**Canis lupus NSUN2 – NOL1/NOP2/Sun domain family member 2 [F1PRL0]**

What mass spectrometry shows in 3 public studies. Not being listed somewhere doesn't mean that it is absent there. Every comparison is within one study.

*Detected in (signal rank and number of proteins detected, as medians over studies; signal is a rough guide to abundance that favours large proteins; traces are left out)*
endothelial colony-forming cells | no. 1100 of 7200 (1 study)
SI-6 cells (Canis lupus familiaris with Influenza A virus) | no. 620 of 1300 (1 study)
MDCK cells (Canis lupus familiaris with Influenza A virus) | no. 630 of 1300 (1 study)
mammary tumor | no. 1100 of 2000 (1 study)